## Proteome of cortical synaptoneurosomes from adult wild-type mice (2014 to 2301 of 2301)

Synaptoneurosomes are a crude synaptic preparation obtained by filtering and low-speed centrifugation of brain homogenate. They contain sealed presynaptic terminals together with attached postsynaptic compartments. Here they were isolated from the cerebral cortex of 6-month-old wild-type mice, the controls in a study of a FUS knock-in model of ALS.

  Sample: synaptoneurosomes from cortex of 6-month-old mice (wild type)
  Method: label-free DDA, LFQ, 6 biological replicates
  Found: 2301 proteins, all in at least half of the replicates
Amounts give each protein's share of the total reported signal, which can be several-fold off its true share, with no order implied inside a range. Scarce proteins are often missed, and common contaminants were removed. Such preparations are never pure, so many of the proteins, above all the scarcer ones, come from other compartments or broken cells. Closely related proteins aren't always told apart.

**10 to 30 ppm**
  A2ml1 – Alpha-2-macroglobulin-like protein 1 | usual location: secreted
  Adissp – Adipose-secreted signaling protein | usual location: secreted
  Aifm3 – Apoptosis-inducing factor 3 | usual location: mitochondrion
  Aplp2 – Amyloid beta precursor like protein 2 | usual location: cell membrane and nucleus
  Apmap – Adipocyte plasma membrane-associated protein | usual location: membrane
  Arfip2 – Arfaptin-2 | usual location: Golgi
  Arhgef12 – Rho guanine nucleotide exchange factor 12 | usual location: cytoplasm and membrane
  Arpp19 – cAMP-regulated phosphoprotein 19 | usual location: cytoplasm
  Atl3 – Atlastin-3 | usual location: endoplasmic reticulum
  Bmpr2 – Bone morphogenetic protein receptor type-2 | usual location: cell membrane
  Camsap2 – Calmodulin-regulated spectrin-associated protein 2 | usual location: cytoplasm and cytoskeleton
  Caprin1 – Caprin-1 | usual location: cytoplasm and cytoplasmic ribonucleoprotein granule
  Ccdc127 – Coiled-coil domain-containing protein 127
  Ccdc47 – PAT complex subunit CCDC47 | usual location: endoplasmic reticulum and rough endoplasmic reticulum membrane
  Cdv3 – Protein CDV3 | usual location: cytoplasm
  Cox20 – Cytochrome c oxidase assembly protein COX20, mitochondrial | usual location: mitochondrion
  Dnajb4 – DnaJ homolog subfamily B member 4 | usual location: cytoplasm and cell membrane
  Emc7 – Endoplasmic reticulum membrane protein complex subunit 7 | usual location: endoplasmic reticulum
  Epm2aip1 – EPM2A-interacting protein 1 | usual location: endoplasmic reticulum
  Ero1a – ERO1-like protein alpha | usual location: endoplasmic reticulum and Golgi
  Fdx2 – Ferredoxin-2, mitochondrial | usual location: mitochondrion
  Fkbp1b – Peptidyl-prolyl cis-trans isomerase FKBP1B | usual location: cytoplasm and sarcoplasmic reticulum
  Fmnl2 – Formin-like protein 2
  Fus – RNA-binding protein FUS | usual location: nucleus
  Gabarapl1 – Gamma-aminobutyric acid receptor-associated protein-like 1 | usual location: cytoplasmic vesicle and autophagosome
  Gadd45gip1 – Large ribosomal subunit protein mL64 | usual location: mitochondrion and nucleus
  Gars1 – Glycine--tRNA ligase | usual location: cytoplasm and mitochondrion
  Grcc10 – Protein C10 | usual location: cytoplasm
  Grid1 – Glutamate receptor ionotropic, delta-1 | usual location: postsynaptic cell membrane
  Grik3 – Glutamate receptor ionotropic, kainate 3 | usual location: cell membrane and postsynaptic cell membrane
  Gsta4 – Glutathione S-transferase A4 | usual location: cytoplasm
  Gucy1b1 – Guanylate cyclase soluble subunit beta-1 | usual location: cytoplasm
  Hcn2 – Potassium/sodium hyperpolarization-activated cyclic nucleotide-gated channel 2 | usual location: cell membrane
  Htt – Huntingtin | usual location: cytoplasm and nucleus
  Ist1 – IST1 homolog | usual location: cytoplasmic vesicle and cytoplasm
  Kbtbd11 – Kelch repeat and BTB domain-containing protein 11
  Kcna4 – Potassium voltage-gated channel subfamily A member 4 | usual location: cell membrane and cell projection
  Kyat3 – Kynurenine--oxoglutarate transaminase 3
  Lamtor3 – Ragulator complex protein LAMTOR3 | usual location: late endosome membrane
  Lcp1 – Plastin-2 | usual location: cytoplasm and cytoskeleton
  Llgl1 – Lethal(2) giant larvae protein homolog 1 | usual location: early endosome membrane and Golgi
  Lpgat1 – Acyl-CoA:lysophosphatidylglycerol acyltransferase 1 | usual location: endoplasmic reticulum
  Lyrm7 – Complex III assembly factor LYRM7 | usual location: mitochondrion
  Lzts1 – Leucine zipper putative tumor suppressor 1 | usual location: cytoplasm and cell membrane
  Mal2 – Protein MAL2 | usual location: cell membrane and apical cell membrane
  Map7d1 – MAP7 domain-containing protein 1 | usual location: cytoplasm and cytoskeleton
  Mprip – Myosin phosphatase Rho-interacting protein | usual location: cytoplasm and cytoskeleton
  Mrpl10 – Large ribosomal subunit protein uL10m | usual location: mitochondrion
  Mrpl13 – Large ribosomal subunit protein uL13m | usual location: mitochondrion
  Mrpl16 – Large ribosomal subunit protein uL16m | usual location: mitochondrion
  Mrpl19 – Large ribosomal subunit protein bL19m | usual location: mitochondrion
  Mrpl44 – Large ribosomal subunit protein mL44 | usual location: mitochondrion
  Mrpl49 – Large ribosomal subunit protein mL49 | usual location: mitochondrion
  Mrps10 – Small ribosomal subunit protein uS10m | usual location: mitochondrion
  Mrps26 – Small ribosomal subunit protein mS26 | usual location: mitochondrion
  Mrps28 – Small ribosomal subunit protein bS1m | usual location: mitochondrion
  Mrps7 – Small ribosomal subunit protein uS7m | usual location: mitochondrion
  Mtif2 – Translation initiation factor IF-2, mitochondrial | usual location: mitochondrion
  Myl4 – Myosin light chain 4
  Ndufaf7 – Protein arginine methyltransferase NDUFAF7, mitochondrial | usual location: mitochondrion
  Nedd4 – E3 ubiquitin-protein ligase NEDD4 | usual location: cytoplasm and nucleus
  Nedd8 – Ubiquitin-like protein NEDD8 | usual location: nucleus
  Nlgn4l – Neuroligin 4-like | usual location: cell membrane and postsynaptic cell membrane
  Nlrx1 – NLR family member X1 | usual location: mitochondrion
  Nt5m – 5'(3')-deoxyribonucleotidase, mitochondrial | usual location: mitochondrion
  Pcyt2 – Ethanolamine-phosphate cytidylyltransferase
  Pfdn5 – Prefoldin subunit 5 | usual location: nucleus
  Plch2 – 1-phosphatidylinositol 4,5-bisphosphate phosphodiesterase eta-2 | usual location: cytoplasm and cell membrane
  Plxna2 – Plexin-A2 | usual location: cell membrane
  Ppp2r5b – Serine/threonine-protein phosphatase 2A 56 kDa regulatory subunit beta isoform | usual location: cytoplasm
  Ppp6r2 – Serine/threonine-protein phosphatase 6 regulatory subunit 2 | usual location: cytoplasm
  Prepl – Prolyl endopeptidase-like | usual location: cytoplasm and cytosol
  Prkca – Protein kinase C alpha type | usual location: cytoplasm and cell membrane
  Psmd9 – 26S proteasome non-ATPase regulatory subunit 9
  Rcn1 – Reticulocalbin-1 | usual location: endoplasmic reticulum
  Reps1 – RalBP1-associated Eps domain-containing protein 1 | usual location: membrane and clathrin-coated pit
  Reps2 – RalBP1-associated Eps domain-containing protein 2 | usual location: cytoplasm
  Ric8a – Chaperone Ric-8A | usual location: cytoplasm and cell cortex
  Rims2 – Regulating synaptic membrane exocytosis protein 2 | usual location: synapse and synaptosome
  Rnf11 – RING finger protein 11 | usual location: early endosome and recycling endosome
  Rnf14 – E3 ubiquitin-protein ligase RNF14 | usual location: cytoplasm and nucleus
  Robo2 – Roundabout homolog 2 | usual location: membrane
  Rpl24 – Large ribosomal subunit protein eL24 | usual location: cytoplasm
  Rps21 – Small ribosomal subunit protein eS21 | usual location: cytoplasm and cytosol
  Rtn4ip1 – NAD(P)H oxidoreductase RTN4IP1, mitochondrial | usual location: mitochondrion
  RTRAF – RNA transcription, translation and transport factor protein | usual location: nucleus and cytoplasm
  Scfd1 – Sec1 family domain-containing protein 1 | usual location: cytoplasm and endoplasmic reticulum
  Sez6l – Seizure 6-like protein | usual location: cell membrane and endoplasmic reticulum
  Smap2 – Stromal membrane-associated protein 2 | usual location: cytoplasm
  Smpd1 – Sphingomyelin phosphodiesterase | usual location: lysosome and lipid droplet
  Snta1 – Alpha-1-syntrophin | usual location: cell membrane and sarcolemma
  Snx6 – Sorting nexin-6 | usual location: early endosome membrane and cytoplasmic vesicle
  Spg7 – Mitochondrial inner membrane m-AAA protease component paraplegin | usual location: mitochondrion
  Stxbp3 – Syntaxin-binding protein 3 | usual location: cytoplasm and cytosol
  Tamm41 – Phosphatidate cytidylyltransferase, mitochondrial | usual location: mitochondrion
  Tardbp – TAR DNA-binding protein 43 | usual location: nucleus and cytoplasm
  Tgoln1 – Trans-Golgi network integral membrane protein 1 | usual location: cell membrane and Golgi
  Tmem132a – Transmembrane protein 132A | usual location: Golgi and endoplasmic reticulum
  Tnpo1 – Transportin-1 | usual location: cytoplasm and nucleus
  Trappc3 – Trafficking protein particle complex subunit 3 | usual location: Golgi and endoplasmic reticulum
  Ube2d2/Ube2d3 – Ubiquitin-conjugating enzyme E2 D2
  Wdfy3 – WD repeat and FYVE domain-containing protein 3 | usual location: nucleus and cytoplasm
  Wdr44 – WD repeat-containing protein 44 | usual location: cytoplasm and cytosol

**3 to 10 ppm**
  Acaca – Acetyl-CoA carboxylase 1 | usual location: cytoplasm and cytosol
  Actr10 – Actin-related protein 10 | usual location: cytoplasm and cytoskeleton
  Adcy1 – Adenylate cyclase type 1 | usual location: membrane and cell membrane
  Adcyap1r1 – Pituitary adenylate cyclase-activating polypeptide type I receptor | usual location: cell membrane
  Adgra1 – Adhesion G protein-coupled receptor A1 | usual location: membrane
  Adgrb2 – Adhesion G protein-coupled receptor B2 | usual location: cell membrane and secreted
  Adprh – ADP-ribosylhydrolase ARH1
  Adss1 – Adenylosuccinate synthetase isozyme 1 | usual location: cytoplasm and membrane
  Akap10 – A-kinase anchor protein 10, mitochondrial | usual location: mitochondrion and membrane
  Amt – Aminomethyltransferase, mitochondrial | usual location: mitochondrion
  Anln – Anillin | usual location: nucleus and cytoplasm
  Anxa11 – Annexin A11 | usual location: cytoplasm and melanosome
  Araf – Serine/threonine-protein kinase A-Raf
  Arcn1 – Coatomer subunit delta | usual location: cytoplasm and Golgi
  Arhgef9 – Rho guanine nucleotide exchange factor 9 | usual location: cytoplasm and postsynaptic density
  Armc6 – Armadillo repeat-containing protein 6
  Arvcf – Splicing regulator ARVCF | usual location: cell junction and adherens junction
  Atxn10 – Ataxin-10 | usual location: cytoplasm and perinuclear region
  Becn1 – Beclin-1 | usual location: cytoplasm and Golgi
  Bola2 – BolA-like protein 2 | usual location: cytoplasm and nucleus
  Braf – Serine/threonine-protein kinase B-raf | usual location: nucleus and cytoplasm
  C1qb – Complement C1q subcomponent subunit B | usual location: secreted and cell surface
  C1qtnf4 – Complement C1q tumor necrosis factor-related protein 4 | usual location: secreted
  Cad – Multifunctional protein CAD | usual location: cytoplasm and nucleus
  Cadps2 – Calcium-dependent secretion activator 2 | usual location: cytoplasmic vesicle membrane and synapse
  Camsap1 – Calmodulin-regulated spectrin-associated protein 1 | usual location: cytoplasm and cytoskeleton
  Cd81 – CD81 antigen | usual location: cell membrane and basolateral cell membrane
  Coasy – Bifunctional coenzyme A synthase | usual location: cytoplasm and mitochondrion
  Copa – Coatomer subunit alpha | usual location: cytoplasm and Golgi
  Copb1 – Coatomer subunit beta | usual location: cytoplasm and Golgi
  Cpne1 – Copine-1 | usual location: nucleus and cytoplasm
  Cryzl1 – Quinone oxidoreductase-like protein 1 | usual location: early endosome
  Csnk1a1 – Casein kinase I isoform alpha | usual location: cytoplasm and cytoskeleton
  Csnk1g3/Csnk1g2 – Casein kinase I isoform gamma-3 | usual location: cytoplasm
  Ddx5 – Probable ATP-dependent RNA helicase DDX5 | usual location: nucleus and nucleolus
  Dgkz – Diacylglycerol kinase zeta | usual location: nucleus and cytoplasm
  Dip2a – Disco-interacting protein 2 homolog A | usual location: cell membrane and mitochondrion
  Dock4 – Dedicator of cytokinesis protein 4 | usual location: cell membrane and cytoplasm
  Ecsit – Evolutionarily conserved signaling intermediate in Toll pathway, mitochondrial | usual location: cytoplasm and nucleus
  Efnb2 – Ephrin-B2 | usual location: cell membrane and cell junction
  Efr3a – Protein EFR3 homolog A | usual location: cell membrane and cytoplasm
  Eif3c – Eukaryotic translation initiation factor 3 subunit C | usual location: cytoplasm
  Eif3j1/Eif3j2 – Eukaryotic translation initiation factor 3 subunit J-A | usual location: cytoplasm
  Eif5 – Eukaryotic translation initiation factor 5 | usual location: cytoplasm
  Ephb3 – Ephrin type-B receptor 3 | usual location: cell membrane and cell projection
  Eps15 – Epidermal growth factor receptor substrate 15 | usual location: cytoplasm and cell membrane
  Evl – Ena/VASP-like protein | usual location: cytoplasm and cytoskeleton
  Fam171b – Protein FAM171B | usual location: cytoplasmic granule and membrane
  Farsa – Phenylalanine--tRNA ligase alpha subunit | usual location: cytoplasm
  Flii – Protein flightless-1 homolog | usual location: nucleus and cytoplasm
  Fmnl1 – Formin-like protein 1 | usual location: cytoplasm and cell membrane
  Fn3k – Fructosamine-3-kinase
  Fsd1l – FSD1-like protein
  Gatm – Glycine amidinotransferase, mitochondrial | usual location: mitochondrion
  Gclm – Glutamate--cysteine ligase regulatory subunit
  Gfra2 – GDNF family receptor alpha-2 | usual location: cell membrane
  Gpr37 – Prosaposin receptor GPR37 | usual location: cell projection and dendrite
  Gpsm1 – G-protein-signaling modulator 1 | usual location: cytoplasm and cytosol
  Gpt – Alanine aminotransferase 1 | usual location: cytoplasm
  Gramd1b – Protein Aster-B | usual location: endoplasmic reticulum and cell membrane
  Grk6 – G protein-coupled receptor kinase 6 | usual location: membrane
  Guk1 – Guanylate kinase | usual location: photoreceptor inner segment and cytoplasm
  Hdhd3 – Haloacid dehalogenase-like hydrolase domain-containing protein 3
  Hnrnpl – Heterogeneous nuclear ribonucleoprotein L | usual location: nucleus and nucleoplasm
  Hook3 – Protein Hook homolog 3 | usual location: cytoplasm and cytoskeleton
  Hspa13 – Heat shock 70 kDa protein 13 | usual location: microsome and endoplasmic reticulum
  Huwe1 – E3 ubiquitin-protein ligase HUWE1 | usual location: cytoplasm and nucleus
  Igbp1 – Immunoglobulin-binding protein 1 | usual location: cytoplasm
  Igsf9b – Protein turtle homolog B | usual location: cell membrane and postsynaptic cell membrane
  Inf2 – Inverted formin-2 | usual location: cytoplasm and perinuclear region
  Ipo9 – Importin-9 | usual location: cytoplasm and nucleus
  Itgb8 – Integrin beta-8 | usual location: cell membrane
  Kif3a – Kinesin-like protein KIF3A | usual location: cytoplasm and cytoskeleton
  Lman2 – Vesicular integral-membrane protein VIP36 | usual location: Golgi
  Lpcat4 – Lysophospholipid acyltransferase LPCAT4 | usual location: endoplasmic reticulum
  Lrfn2 – Leucine-rich repeat and fibronectin type-III domain-containing protein 2 | usual location: membrane and synapse
  Lrrc4b – Leucine-rich repeat-containing protein 4B | usual location: membrane and presynaptic cell membrane
  Mars2 – Methionine--tRNA ligase, mitochondrial | usual location: mitochondrion
  Mast3 – Microtubule-associated serine/threonine-protein kinase 3 | usual location: cytoplasm
  Mat2b – Methionine adenosyltransferase 2 subunit beta
  Mcam – Cell surface glycoprotein MUC18 | usual location: membrane
  Megf9 – Multiple epidermal growth factor-like domains protein 9 | usual location: membrane
  Mipep – Mitochondrial intermediate peptidase | usual location: mitochondrion
  Mlycd – Malonyl-CoA decarboxylase, mitochondrial | usual location: cytoplasm and mitochondrion
  Mob4 – MOB-like protein phocein | usual location: cytoplasm and perinuclear region
  Mpi – Mannose-6-phosphate isomerase | usual location: cytoplasm
  Mrpl11 – Large ribosomal subunit protein uL11m | usual location: mitochondrion
  Mrpl15 – Large ribosomal subunit protein uL15m | usual location: mitochondrion
  Mrpl38 – Large ribosomal subunit protein mL38 | usual location: mitochondrion
  Mrpl45 – Large ribosomal subunit protein mL45 | usual location: mitochondrion
  Mrpl55 – Large ribosomal subunit protein mL55 | usual location: mitochondrion
  Mrpl9 – Large ribosomal subunit protein bL9m | usual location: mitochondrion
  Mrps15 – Small ribosomal subunit protein uS15m | usual location: mitochondrion
  Mrps30 – Large ribosomal subunit protein mL65 | usual location: mitochondrion
  Mrps5 – Small ribosomal subunit protein uS5m | usual location: mitochondrion
  Msra – Mitochondrial peptide methionine sulfoxide reductase | usual location: mitochondrion and cytoplasm
  Mydgf – Myeloid-derived growth factor | usual location: secreted and endoplasmic reticulum
  Ndufaf3 – NADH dehydrogenase [ubiquinone] 1 alpha subcomplex assembly factor 3 | usual location: nucleus and mitochondrion
  Nol3 – Nucleolar protein 3 | usual location: cytoplasm and mitochondrion
  Nrbp2 – Nuclear receptor-binding protein 2 | usual location: cytoplasm
  Oga – Protein O-GlcNAcase | usual location: cytoplasm and nucleus
  Olfm2 – Noelin-2 | usual location: secreted and synapse
  Oxa1l – Mitochondrial inner membrane protein OXA1L | usual location: mitochondrion
  Padi2 – Protein-arginine deiminase type-2 | usual location: cytoplasm
  Paip1 – Polyadenylate-binding protein-interacting protein 1 | usual location: cytoplasm
  Pars2 – Probable proline--tRNA ligase, mitochondrial | usual location: mitochondrion
  Pcsk2 – Neuroendocrine convertase 2 | usual location: cytoplasmic vesicle and secretory vesicle
  Pex19 – Peroxisomal biogenesis factor 19 | usual location: cytoplasm and peroxisome
  Pfdn1 – Prefoldin subunit 1
  Pithd1 – PITH domain-containing protein 1 | usual location: cytoplasm
  Pitpnb – Phosphatidylinositol transfer protein beta isoform | usual location: Golgi and endoplasmic reticulum
  Plppr3 – Phospholipid phosphatase-related protein type 3 | usual location: membrane
  Pmm1 – Phosphomannomutase 1 | usual location: cytoplasm
  Podxl2 – Podocalyxin-like protein 2 | usual location: membrane
  Pon2 – Serum paraoxonase/arylesterase 2 | usual location: membrane
  Prpsap1 – Phosphoribosyl pyrophosphate synthase-associated protein 1
  Prune1 – Exopolyphosphatase PRUNE1 | usual location: cytoplasm and nucleus
  Ptgds – Prostaglandin-H2 D-isomerase | usual location: rough endoplasmic reticulum and nucleus
  Ptprg – Receptor-type tyrosine-protein phosphatase gamma | usual location: membrane
  Q8C3W1 – Uncharacterized protein C1orf198 homolog | usual location: cytoplasm
  Q91V76 – Ester hydrolase C11orf54 homolog | usual location: nucleus and cytoplasm
  Rab4a – Ras-related protein Rab-4A | usual location: membrane and cytoplasm
  Rabgap1 – Rab GTPase-activating protein 1 | usual location: cytoplasm and cytosol
  Ralbp1 – RalA-binding protein 1 | usual location: cell membrane and cytoplasm
  Rasa3 – Ras GTPase-activating protein 3
  Rasgrf1 – Ras-specific guanine nucleotide-releasing factor 1
  Rmdn1 – Regulator of microtubule dynamics protein 1 | usual location: cytoplasm and cytoskeleton
  Rpl10/Rpl10l – Large ribosomal subunit protein uL16 | usual location: cytoplasm
  Rpl36a – Large ribosomal subunit protein eL42 | usual location: cytoplasm
  Rps28 – Small ribosomal subunit protein eS28 | usual location: cytoplasm and cytosol
  Rptor – Regulatory-associated protein of mTOR | usual location: cytoplasm and lysosome
  Sdcbp – Syntenin-1 | usual location: cell junction and focal adhesion
  Selenbp1/Selenbp2 – Methanethiol oxidase | usual location: nucleus and cytoplasm
  Selenof – Selenoprotein F | usual location: endoplasmic reticulum
  Serpini1 – Neuroserpin | usual location: secreted and cytoplasmic vesicle
  Setd7 – Histone-lysine N-methyltransferase SETD7 | usual location: nucleus and chromosome
  Sh3glb1 – Endophilin-B1 | usual location: cytoplasm and Golgi
  Shisa4 – Protein shisa-4 | usual location: membrane
  Slc12a9 – Solute carrier family 12 member 9 | usual location: cell membrane and lysosome
  Slc1a1 – Excitatory amino acid transporter 3 | usual location: cell membrane and apical cell membrane
  Slc20a2 – Sodium-dependent phosphate transporter 2 | usual location: cell membrane and apical cell membrane
  Slc24a4 – Sodium/potassium/calcium exchanger 4 | usual location: cell membrane and cytoplasm
  Slc25a19 – Mitochondrial thiamine pyrophosphate carrier | usual location: mitochondrion
  Slc4a7 – Sodium bicarbonate cotransporter 3 | usual location: basolateral cell membrane and apical cell membrane
  Sorcs2 – VPS10 domain-containing receptor SorCS2 | usual location: cell membrane and cell projection
  Spcs2 – Signal peptidase complex subunit 2 | usual location: endoplasmic reticulum
  Srp54 – Signal recognition particle subunit SRP54 | usual location: nucleus and cytoplasm
  Srsf1 – Serine/arginine-rich splicing factor 1 | usual location: cytoplasm and nucleus
  Stk39 – STE20/SPS1-related proline-alanine-rich protein kinase | usual location: cytoplasm and nucleus
  Stx16 – Syntaxin-16 | usual location: Golgi
  Stx6 – Syntaxin-6 | usual location: Golgi and recycling endosome membrane
  Taok2 – Serine/threonine-protein kinase TAO2 | usual location: cytoplasmic vesicle membrane and cytoplasm
  Tbca – Tubulin-specific chaperone A | usual location: cytoplasm and cytoskeleton
  Thop1 – Thimet oligopeptidase | usual location: cytoplasm
  Tiam2 – Rho guanine nucleotide exchange factor TIAM2 | usual location: cytoplasm and cell projection
  Tm9sf2 – Transmembrane 9 superfamily member 2 | usual location: endosome membrane and Golgi
  Tm9sf4 – Transmembrane 9 superfamily member 4 | usual location: membrane and Golgi
  Tmem163 – Transmembrane protein 163 | usual location: cytoplasmic vesicle and secretory vesicle
  Tpm4 – Tropomyosin alpha-4 chain | usual location: cytoplasm and cytoskeleton
  Tpp1 – Tripeptidyl-peptidase 1 | usual location: lysosome and melanosome
  Trappc10 – Trafficking protein particle complex subunit 10 | usual location: Golgi
  Trim32 – E3 ubiquitin-protein ligase TRIM32 | usual location: cytoplasm
  Trpv2 – Transient receptor potential cation channel subfamily V member 2 | usual location: cell membrane and cytoplasm
  Ube2k – Ubiquitin-conjugating enzyme E2 K | usual location: cytoplasm
  Ubl4a – Ubiquitin-like protein 4A | usual location: cytoplasm and cytosol
  Ubqln1 – Ubiquilin-1 | usual location: nucleus and cytoplasm
  Ubr4 – E3 ubiquitin-protein ligase UBR4 | usual location: cytoplasm and cytoskeleton
  Usp7 – Ubiquitin carboxyl-terminal hydrolase 7 | usual location: nucleus and cytoplasm
  Vamp7 – Vesicle-associated membrane protein 7 | usual location: cytoplasmic vesicle and secretory vesicle membrane
  Vars2 – Valine--tRNA ligase, mitochondrial | usual location: mitochondrion
  Vps11 – Vacuolar protein sorting-associated protein 11 homolog | usual location: late endosome membrane and lysosome
  Vps25 – Vacuolar protein-sorting-associated protein 25 | usual location: cytoplasm and endosome membrane
  Vps33a – Vacuolar protein sorting-associated protein 33A | usual location: cytoplasmic vesicle and late endosome membrane
  Vps53 – Vacuolar protein sorting-associated protein 53 homolog | usual location: Golgi and endosome membrane
  Wars2 – Tryptophan--tRNA ligase, mitochondrial | usual location: mitochondrion
  Zdhhc5 – Palmitoyltransferase ZDHHC5 | usual location: cell membrane
  Zwint – Outer kinetochore KNL1 complex subunit ZWINT | usual location: nucleus and chromosome

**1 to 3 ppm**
  Brinp2 – BMP/retinoic acid-inducible neural-specific protein 2 | usual location: secreted
  Metap2 – Methionine aminopeptidase 2 | usual location: cytoplasm
  Nt5e – 5'-nucleotidase | usual location: cell membrane
  P33monox – Putative monooxygenase p33MONOX | usual location: cytoplasm
  Pkia – cAMP-dependent protein kinase inhibitor alpha
  Tcp11l1 – T-complex protein 11-like protein 1
  Tln1 – Talin-1 | usual location: cell projection and ruffle membrane

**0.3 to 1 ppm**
  Plekha6 – Pleckstrin homology domain-containing family A member 6